# MLEC – Malectin domain-containing protein, Gallus gallus [A0A3Q2UJM6]

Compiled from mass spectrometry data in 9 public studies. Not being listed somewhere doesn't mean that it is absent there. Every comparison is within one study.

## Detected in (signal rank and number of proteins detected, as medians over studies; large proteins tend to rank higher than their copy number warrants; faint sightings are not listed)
  embryonic fibroblasts  no. 550 of 2300 (1 study)
  liver  no. 1000 of 5300 (1 study)
  bursa of Fabricius (Gallus gallus with Reticuloendotheliosis virus)  no. 1100 of 5600 (1 study)
  chondrogenic micromass culture  no. 1200 of 5900 (1 study)
  midbrain  no. 1600 of 5800 (1 study)
  DT40 cells  no. 1900 of 5100 (2 studies, 1800 to 1900)
  brain  no. 2800 of 6300 (1 study)

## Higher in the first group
  day 15 vs day 1 of chondrogenic culture, in chondrogenic micromass cultures from chicken embryonic limb bud chondroprogenitor cells: 3.4x (n=3)
  day 6 vs day 1 of chondrogenic culture, in chondrogenic micromass cultures from chicken embryonic limb bud chondroprogenitor cells: 2.2x (n=3)

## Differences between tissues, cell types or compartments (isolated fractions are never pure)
  migrasomes (collagen) vs cell body, in Gallus gallus embryo cells: 4.9x higher (n=3)
  migrasomes (trypsin) vs cell body, in Gallus gallus embryo cells: 3.3x higher (n=2)